**COBLL1 – Cobl domain-containing protein, Bos taurus [A0A3Q1MCY4]**

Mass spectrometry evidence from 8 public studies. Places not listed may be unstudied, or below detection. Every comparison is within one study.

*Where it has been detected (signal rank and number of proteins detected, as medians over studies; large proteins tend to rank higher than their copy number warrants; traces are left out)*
* kidney; no. 210 of 5200 (1 study)
* blastocyst; no. 360 of 2200 (2 studies, 220 to 500)
* 4-6 cell embryo; no. 510 of 1600 (1 study)
* 8-12 cell embryo; no. 700 of 1600 (1 study)
* corpus luteum; no. 850 of 1700 (1 study)
* arcuate nucleus; no. 1500 of 4300 (1 study)
* granulosa cells; no. 1500 of 4100 (1 study)
* testis; no. 2900 of 4400 (1 study)

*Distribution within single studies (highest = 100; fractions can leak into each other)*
* blastocyst 100, 4-6 cell embryo 36, 8-12 cell embryo 28

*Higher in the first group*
* pools of 4 in vivo-developed embryos from Holstein donor cows | blastocyst vs 8-12 cell stage | 7× (n=4)